**Proteins co-purifying with GFP-tagged Hsp78 from Saccharomyces cerevisiae grown on galactose**

Hsp78 is a ClpB-type AAA+ chaperone of the yeast mitochondrial matrix. It helps disaggregate and refold damaged proteins and works alongside the Lon protease Pim1. Here, Hsp78 carrying a GFP tag was captured with anti-GFP beads from lysates of cells grown in synthetic galactose medium. These pull-downs were compared with pull-downs made the same way from control cells.

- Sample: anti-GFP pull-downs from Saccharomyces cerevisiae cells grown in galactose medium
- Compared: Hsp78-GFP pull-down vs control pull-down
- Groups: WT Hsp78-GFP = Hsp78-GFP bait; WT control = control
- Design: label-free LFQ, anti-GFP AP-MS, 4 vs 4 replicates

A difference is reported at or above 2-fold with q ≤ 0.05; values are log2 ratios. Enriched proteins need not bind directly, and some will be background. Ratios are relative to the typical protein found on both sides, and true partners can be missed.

Of 1721 proteins tested, 60 were enriched.

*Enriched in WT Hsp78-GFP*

| gene | accession | protein name | log2 ratio |
| --- | --- | --- | --- |
| HSP78 | P33416 | Heat shock protein 78, mitochondrial | +9.6 |
| TOM40 | P23644 | Mitochondrial import receptor subunit TOM40 | +4.0 |
| TOM22 | P49334 | Mitochondrial import receptor subunit TOM22 | +3.0 |
| TOM5 | P80967 | Mitochondrial import receptor subunit TOM5 | +2.2 |
| TOM7 | P53507 | Mitochondrial import receptor subunit TOM7 | +2.0 |
| XDJ1 | P39102 | DnaJ protein homolog XDJ1 | +1.9 |
| PHO86 | P46956 | Inorganic phosphate transporter PHO86 | +1.5 |
| RPL42B/RPL42A | P0CX28 | Large ribosomal subunit protein eL42B | +1.2 |

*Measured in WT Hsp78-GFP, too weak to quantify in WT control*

| gene name | accession | protein | replicates detected |
| --- | --- | --- | --- |
| FIG4 | P42837 | Polyphosphoinositide phosphatase | 4/4 |
| HXT6 | P39003 | High-affinity hexose transporter HXT6 | 4/4 |
| UBX2 | Q04228 | UBX domain-containing protein 2 | 4/4 |
| ACB1 | P31787 | Acyl-CoA-binding protein | 4/4 |
| PTM1 | P32857 | Membrane protein PTM1 | 4/4 |
| RSM27 | P53305 | Small ribosomal subunit protein mS33 | 4/4 |
| COQ4 | O13525 | Ubiquinone biosynthesis protein COQ4, mitochondrial | 4/4 |
| ATP18 | P81450 | ATP synthase subunit J, mitochondrial | 4/4 |
| SMD3 | P43321 | Small nuclear ribonucleoprotein Sm D3 | 4/4 |
| RER1 | P25560 | Protein RER1 | 4/4 |
| HXT5 | P38695 | Probable glucose transporter HXT5 | 4/4 |
| JEN1 | P36035 | Carboxylic acid transporter protein homolog | 4/4 |
| PRE6 | P40303 | Proteasome subunit alpha type-4 | 4/4 |
| YPR098C | Q06089 | Uncharacterized mitochondrial outer membrane protein YPR098C | 4/4 |
| GCN3 | P14741 | Translation initiation factor eIF2B subunit alpha | 4/4 |
| MRPL38 | P35996 | Large ribosomal subunit protein uL14m | 4/4 |
| SCO2 | P38072 | Protein SCO2, mitochondrial | 4/4 |
| SMF3 | Q12078 | Iron transporter SMF3 | 4/4 |
| RPE1 | P46969 | Ribulose-phosphate 3-epimerase | 4/4 |
| ATG27 | P46989 | Autophagy-related protein 27 | 4/4 |
| URA6 | P15700 | Uridylate kinase | 4/4 |
| TSC10 | P38342 | 3-ketodihydrosphingosine reductase TSC10 | 4/4 |
| FYV10 | P40492 | GID complex subunit 9 | 4/4 |
| REP2 | P03872 | Partitioning protein REP2 | 4/4 |
| UFD4 | P33202 | Ubiquitin fusion degradation protein 4 | 4/4 |
| OST1 | P41543 | Dolichyl-diphosphooligosaccharide--protein glycosyltransferase subunit 1 | 4/4 |
| PUT4 | P15380 | Proline-specific permease | 4/4 |
| VPS68 | Q12016 | Vacuolar protein sorting-associated protein 68 | 4/4 |
| PAP1 | P29468 | Poly(A) polymerase | 4/4 |
| PPZ1 | P26570 | Serine/threonine-protein phosphatase PP-Z1 | 4/4 |
| DAP1 | Q12091 | Damage response protein 1 | 4/4 |
| CDC21 | P06785 | Thymidylate synthase | 4/4 |
| UBC8 | P28263 | Ubiquitin-conjugating enzyme E2-24 kDa | 4/4 |
| UBX3 | Q12229 | UBX domain-containing protein 3 | 4/4 |
| POP1 | P41812 | Ribonucleases P/MRP protein subunit POP1 | 4/4 |
| HSL1 | P34244 | Probable serine/threonine-protein kinase HSL1 | 4/4 |
| FTH1 | P38310 | Iron transporter FTH1 | 4/4 |
| RKR1 | Q04781 | E3 ubiquitin-protein ligase listerin | 4/4 |
| SPC98 | P53540 | Spindle pole body component SPC98 | 4/4 |
| STE50 | P25344 | Protein STE50 | 4/4 |
| ROK1 | P45818 | ATP-dependent RNA helicase ROK1 | 4/4 |
| MSN5 | P52918 | Protein MSN5 | 4/4 |
| YGL117W | P53133 | Uncharacterized protein YGL117W | 4/4 |
| CDC27 | P38042 | Anaphase-promoting complex subunit CDC27 | 4/4 |
| ABF1 | P14164 | ARS-binding factor 1 | 4/4 |
| PTC3 | P34221 | Protein phosphatase 2C homolog 3 | 4/4 |
| VAC7 | P53950 | Vacuolar segregation protein 7 | 4/4 |
| DRS2 | P39524 | Phospholipid-transporting ATPase DRS2 | 4/4 |
| RPR2 | P40571 | Ribonuclease P protein subunit RPR2 | 4/4 |
| MED4 | Q12343 | Mediator of RNA polymerase II transcription subunit 4 | 4/4 |
| PPX1 | P38698 | Polyphosphatase | 4/4 |
| ICL1 | P28240 | Isocitrate lyase | 4/4 |

The subunits of the outer-membrane translocase (TOM40, TOM22, TOM5 and TOM7) are the most strongly co-enriched proteins after the bait itself. This most likely reflects tagged Hsp78 precursor caught in transit through the import pore, rather than a stable partnership inside the matrix. Many proteins scored only in the bait samples are plasma-membrane transporters or other non-mitochondrial proteins, so individual hits of that kind should be treated as possible background binders.